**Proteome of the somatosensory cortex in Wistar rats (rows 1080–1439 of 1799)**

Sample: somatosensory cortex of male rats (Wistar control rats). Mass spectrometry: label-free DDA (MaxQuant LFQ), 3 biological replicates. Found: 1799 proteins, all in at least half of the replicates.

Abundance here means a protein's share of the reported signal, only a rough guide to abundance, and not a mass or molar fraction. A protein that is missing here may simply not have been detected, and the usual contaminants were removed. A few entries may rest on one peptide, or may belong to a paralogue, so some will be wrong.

symbol	accession	share (ppm)	found in
Eif2s3/Eif2s3y	P81795	40	3/3
Fbxl16	Q5MJ12	40	3/3
Nefl	P19527	40	2/3
Dbt	B2GV15	40	3/3
Pcsk1n	Q9QXU9	40	2/3
Camkk2	O88831	39	3/3
Gsr	P70619	39	3/3
Cse1l	D3ZPR0	39	3/3
Brsk1	B2DD29	39	3/3
Glrx3	Q9JLZ1	39	3/3
D3ZTB5	D3ZTB5	39	2/3
Arhgef7/Arhgef6	O55043	39	3/3
Vta1	A0A096MKH2	39	2/3
Hnrnpl	F1LQ48	39	3/3
Kras	P08644	39	3/3
Cpe	P15087	39	3/3
Eif3h	Q6P9U8	38	3/3
Cplx3	D4ABY0	38	3/3
Atox1	Q9WUC4	38	2/3
Rdx	Q5WQV5	38	3/3
Cbx3	Q5RJK5	38	3/3
Fus	Q5PQK2	38	3/3
Lamtor3	Q5U204	38	3/3
Ppp2ca	P63331	38	2/3
Prkacb	P68182	38	3/3
Tpd52l2	Q6PCT3	37	3/3
Stk32c	D4A3D9	37	3/3
Itsn1	Q9WVE9	37	3/3
Sh3bgrl	B5DFD8	37	3/3
Eif5	Q07205	37	3/3
Pacs1	O88588	37	3/3
Igg-2a	P20760	37	2/3
Btbd8	D4A0X3	37	3/3
Calb2	P47728	37	3/3
Xpnpep1	O54975	37	3/3
Brk1	D3ZUP5	37	3/3
Eif3m	D3ZAZ0	37	3/3
Crk	Q63768	36	2/3
Anxa6	P48037	36	3/3
Chmp5	Q4QQV8	36	2/3
G3bp2	Q6AY21	36	2/3
Mpi	Q68FX1	36	2/3
Gps1	P97834	36	3/3
Uso1	P41542	36	3/3
Iah1	Q711G3	36	3/3
C2cd2l	Q5U2P5	36	3/3
Ppm1e	Q80Z30	36	3/3
Wdr13	G3V6Q3	36	3/3
Rps25	P62853	36	3/3
Appl1	D3ZWA8	36	3/3
Fgf12	P61150	35	3/3
Rab21	Q6AXT5	35	3/3
Arhgap44	F1LQX4	35	3/3
Rars1	P40329	35	3/3
Rps5	P24050	35	3/3
Tmem11	B0BN86	35	3/3
Plpp3	P97544	35	3/3
Dmtn	D4A559	35	3/3
Nit2	Q497B0	35	3/3
Rida	P52759	35	3/3
Them4	Q566R0	35	3/3
Asap1	Q1AAU6	35	3/3
Ephb1	P09759	35	3/3
Nucb1	Q63083	35	3/3
Sdhc	Q641Z9	35	2/3
Rtraf	F7EMB2	35	3/3
Samm50	Q6AXV4	34	3/3
Nceh1	B2GV54	34	3/3
Mt-atp8	P11608	34	2/3
Rap1gap2	A0A0G2K0S7	34	3/3
Snx1	Q99N27	34	3/3
Rps2	P27952	34	3/3
Tbcb	Q1RP74	34	2/3
Tspan7	B3STU1	34	2/3
Txnrd1	O89049	33	3/3
Nlgn3	Q62889	33	2/3
Cab39	A0A0G2JZH0	33	3/3
Scrn3	A0A0G2K189	33	3/3
Nln	P42676	33	3/3
Ap1g1	B2RYN6	33	3/3
Cul5	Q9JJ31	33	3/3
Add3	Q62847	33	3/3
Mtmr1	D3ZKK5	33	3/3
Rps14	P13471	33	2/3
Mal2	Q7TPB7	33	3/3
Eea1	F1LUA1	33	3/3
Pepd	Q5I0D7	33	2/3
Camk1d	F1LVR4	33	3/3
Tollip	A2RUW1	32	3/3
Ppp2r5d	F1MAA3	32	3/3
Snd1	Q66X93	32	3/3
Mark2/Mark3	O08679	32	3/3
Crat	Q704S8	32	2/3
Ryr2	B0LPN4	32	2/3
Pip4k2c	O88370	32	2/3
Rpl17	P24049	32	3/3
Ddx6	D3ZD73	32	2/3
Mob4	Q9QYW3	32	3/3
Gmpr	Q9Z244	32	3/3
Nrgn	Q04940	32	3/3
Psmc5	P62198	32	3/3
Fxyd7	P59649	31	3/3
Eif4g1	D3ZU13	31	3/3
Scai	F1M3P6	31	2/3
Lxn	Q64361	31	2/3
Rpl9	P17077	31	2/3
Kpna1/Kpna5	P83953	31	2/3
Sacm1l	Q9ES21	31	3/3
Psmb5	P28075	31	3/3
Gsk3b	P18266	31	3/3
Capza1	B2GUZ5	31	3/3
Osbpl1a	Q8K4M9	31	3/3
S100a1	P35467	30	2/3
Sri	B0BNJ1	30	3/3
Mt-co1	P05503	30	3/3
Tsfm	Q9QYU2	30	3/3
Hdgf	Q8VHK7	30	3/3
Ppp3cb	P20651	30	3/3
Pfdn6	Q6MGC4	30	3/3
B0BMX3	B0BMX3	30	3/3
Mlec	Q5FVQ4	30	3/3
Hba-a3	Q63910	30	3/3
Gad1	P18088	29	3/3
Phyhip	Q568Z9	29	2/3
Lingo1	Q562A6	29	3/3
Tomm34	Q3KRD5	29	3/3
Gnpda1	B5DFC6	29	3/3
Gspt1	Q6AYD5	29	3/3
Tomm40	Q75Q40	29	3/3
Diras1	D4A304	29	3/3
Arl8a	D3ZPP2	28	2/3
Eloc	P83941	28	3/3
Psmc6	G3V6W6	28	2/3
Armc1	B0BN83	28	3/3
D3ZWW5	D3ZWW5	28	2/3
Q71DI1	Q71DI1	28	2/3
Sparcl1	P24054	28	3/3
Flot2	Q9Z2S9	28	2/3
Tagln	P31232	28	3/3
Mink1	F1LP90	28	3/3
Camk4	P13234	28	2/3
Srm	Q99MI5	28	2/3
Txndc17	B0K010	28	3/3
Fam98b	D4AE02	28	2/3
Q5PQZ9	Q5PQZ9	28	3/3
Fech	D3ZBM3	28	3/3
Fkbp8	Q3B7U9	28	3/3
Marcksl1	Q9EPH2	28	3/3
Mtx2	Q5U1Z9	28	3/3
Mrpl12	D3ZXF9	28	3/3
Ppp1cc	P63088	28	2/3
Dync1li2	Q62698	28	3/3
Gclc	P19468	27	3/3
Eri3	A0A1B0GWR1	27	2/3
Hip1r	B5DFK5	27	2/3
Ppp1r1b	Q6J4I0	27	3/3
Fam162a	Q4QQV3	27	3/3
Osbp	D4A9D8	27	2/3
Btf3l4	D4A3I4	27	2/3
Carhsp1	Q9WU49	27	2/3
Plxna4	D3ZES7	27	3/3
Xpo7	A0A0G2JWA3	27	3/3
Ptprs	Q64605	27	3/3
Rpl23a	P62752	27	3/3
Prmt1	Q63009	26	3/3
Ipo9	D4A857	26	3/3
Rpl5	P09895	26	3/3
Adss2	D4AEP0	26	3/3
Sgta	O70593	26	3/3
Hpcal4	P35332	26	2/3
Sec22b	Q4KM74	26	2/3
Vat1l	M0R3N4	26	3/3
Pdcd5	D4ADF5	26	3/3
Coro2b	F1LMV9	26	3/3
Pfdn1	D3ZX38	26	3/3
Vars1	Q04462	26	3/3
Tln1	G3V852	26	3/3
Hdlbp	Q9Z1A6	26	3/3
Sord	P27867	26	2/3
Uba3	Q99MI7	26	3/3
Rpl31	P62902	25	3/3
Vps53	B4F763	25	3/3
Gga3	A0A0G2JV04	25	3/3
B5DFI9	B5DFI9	25	3/3
Hspa1l	P55063	25	2/3
Vps25	P0C0A1	25	3/3
Akap5	P24587	25	3/3
Eif4h	Q5XI72	25	2/3
Hnrnpa0	F1M3H8	25	2/3
Agap3	U6A022	25	2/3
Mt-nd1	P03889	24	2/3
Thtpa	Q8CGV7	24	3/3
Q6AYF8	Q6AYF8	24	3/3
Yars1	Q4KM49	24	3/3
Rab6a	Q9WVB1	24	3/3
Rpl8	P62919	24	3/3
Gna11	Q9JID2	24	3/3
Trim3	O70277	24	3/3
Hgs	Q9JJ50	24	3/3
Rap2a	Q78P65	24	2/3
Magmas-ps1	Q6EIX2	24	2/3
Mt3	P37361	24	3/3
Sec14l3	Q9Z1J8	24	3/3
Arl6	B1WC73	23	3/3
Map2k6	Q925D6	23	2/3
Rdh11	Q6AXX5	23	3/3
Serbp1	Q6AXS5	23	3/3
Sik3	M0RD40	23	2/3
Dctn4	Q9QUR2	23	3/3
Rhoq	Q9JJL4	23	3/3
Gpx4	P36970	23	3/3
Copz1	D4A8T3	23	3/3
Ckap5	F1M949	23	3/3
Tceal6	M0RBL8	23	3/3
Pcca	P14882	23	3/3
Pclo	Q9JKS6	23	3/3
Fam210a	Q5XIJ4	23	3/3
Anxa7	Q8VIN2	23	2/3
Lars1	Q5PPJ6	22	3/3
Cst3	P14841	22	2/3
Mpdu1	D3Z865	22	3/3
Vps45	O08700	22	3/3
Hnrnpll	D4A3E1	22	3/3
Fth1	P19132	22	2/3
Gabarapl2	P60522	22	3/3
Rps24	P62850	22	2/3
Ppa2	D4A830	22	3/3
Acsl1/Acsl5	P18163	22	3/3
Atad3a	Q3KRE0	22	3/3
Folh1	P70627	22	2/3
Ddx4	Q64060	22	3/3
Psmb2	P40307	22	2/3
Dtd1	B0K014	21	3/3
Gabarapl1/Gabarap	Q0VGK0	21	3/3
Wdr47	G3V9M3	21	3/3
Csde1	P18395	21	3/3
Mpst	P97532	21	2/3
Epn2	Q9Z1Z3	21	2/3
Tomm22	Q75Q41	21	3/3
Gng13	G3V8Y0	21	2/3
Prkar1a	P09456	21	2/3
Rbbp7	Q71UF4	21	3/3
Clu	P05371	21	3/3
Wipi2	Q6AY57	21	2/3
Adprh	Q02589	21	3/3
App	P08592	21	3/3
Rpn2	P25235	21	3/3
Psmd8	F1LMQ3	21	2/3
Snx5	B1H267	21	3/3
Cd34	B1PLB1	21	3/3
Arcn1	Q66H80	21	3/3
Rabggta	Q08602	20	3/3
Cntn2	P22063	20	3/3
Ciapin1	Q5XID1	20	2/3
Fgb	P14480	20	2/3
Agfg1	Q4KLH5	20	2/3
Stxbp5	Q9WU70	20	3/3
Prxl2b	D3ZVR7	20	2/3
Comt	P22734	20	2/3
Psmc4	Q63570	20	2/3
Q6P9U0	Q6P9U0	20	2/3
Hnrnpdl	Q3SWU3	19	3/3
Cd99l2	Q8R1R5	19	2/3
Nipsnap3b	Q5M949	19	3/3
Slc16a1	P53987	19	3/3
Txn2	P97615	19	3/3
Trappc10	F1MAQ4	19	3/3
Phactr1	P62024	19	3/3
Asah1	Q6P7S1	19	3/3
Kif1a/Kif1b	F1M4A4	19	3/3
Aprt	P36972	19	2/3
Srgap3	F1M5M9	19	3/3
Tsn	Q71SY3	19	2/3
Mff	Q4KM98	19	3/3
Uggt1	Q9JLA3	19	3/3
Ufm1	Q5BJP3	19	2/3
Sirt5	Q68FX9	19	2/3
Sult4a1	P63047	19	2/3
Slc17a6	Q9JI12	18	3/3
Mars1	D3Z941	18	2/3
Acaa2	P13437	18	3/3
Nae1	Q9Z1A5	18	2/3
Hspa12b	D3ZVM5	18	3/3
Sbf1	M0RAP5	18	3/3
Pgp	D3ZDK7	18	3/3
Usp7	Q4VSI4	18	3/3
Lhpp	Q5I0D5	18	2/3
Gatd1	D3ZVI9	18	3/3
Fgg	P02680	18	2/3
Picalm	O55012	18	2/3
Ptprf	Q64604	18	2/3
Adcy9	M0R5U4	18	3/3
Stx7	O70257	18	3/3
Ptms	P04550	18	2/3
Numbl	A1L1I3	18	3/3
Smap1	M0RC57	18	3/3
Chmp6	D3ZDR2	18	3/3
G6pdx	P05370	18	2/3
Armc10	B1WBW4	18	2/3
Ubr4	Q2TL32	17	3/3
Stk39	O88506	17	3/3
Tmx2	Q5XIK2	17	2/3
Coasy	Q5XIA5	17	3/3
Dazap1	Q4KLZ3	17	2/3
Tnpo2	D3ZER6	17	3/3
Tbca	Q6PEC1	17	3/3
Iars1	F1LS86	17	2/3
Exoc4	Q62824	17	3/3
Sms	Q3MIE9	17	2/3
Aldh4a1	P0C2X9	17	3/3
Abhd6	Q5XI64	17	2/3
Pdxp	Q8VD52	17	2/3
Hsdl1	Q4V8B7	17	3/3
Rasal1	D3ZHY9	17	3/3
Rad23b	Q4KMA2	17	2/3
Eif3j	A0JPM9	17	3/3
Fga	P06399	17	3/3
Mri1	Q5HZE4	17	3/3
Mug1	Q03626	17	2/3
Adgrl1	O88917	17	3/3
Slc30a3	Q6QIX3	17	2/3
Rps15a	P62246	17	3/3
Pdcd10	Q6NX65	17	2/3
Cars1	G3V9K0	17	3/3
Fdps	P05369	17	3/3
Grm2	P31421	16	2/3
Arfip2	Q6AY65	16	2/3
Manf	P0C5H9	16	3/3
Tmem35a	Q6JAM9	16	2/3
Mt-nd4	P05508	16	3/3
Git1/Git2	Q9Z272	16	2/3
Rpl13a	P35427	16	2/3
Stxbp6	D3ZCI5	16	3/3
Plaa	P54319	16	3/3
Pld3	Q5FVH2	16	2/3
Copa	G3V6T1	16	3/3
Syngap1	Q9QUH6	16	2/3
Rpl22	P47198	16	2/3
Ccar2	F1LM55	16	3/3
Timm44	O35094	16	3/3
Ggt7	Q99MZ4	16	2/3
Txndc12	Q498E0	16	3/3
Atp6ap1	O54715	16	3/3
Fubp1	Q32PX7	16	3/3
Hapln4	D3Z9H2	16	3/3
Pcdh1	A0A0G2K6T9	16	2/3
Grhpr	B0BN46	16	2/3
Uba6	D4A8H3	16	2/3
Celf1	Q4QQT3	16	3/3
Gsta6	Q6AXY0	16	2/3
Gpx1	P04041	16	2/3
Emb	O88775	16	3/3
Acsl3	Q63151	16	3/3
Rpl19	P84100	15	2/3
Atg3	Q6AZ50	15	3/3
Armt1	Q6AYT5	15	2/3
Psme1	Q63797	15	3/3
Dnaja4	Q4QR73	15	3/3
Cops7a	G3V8Z9	15	2/3
G3V9D1	G3V9D1	15	2/3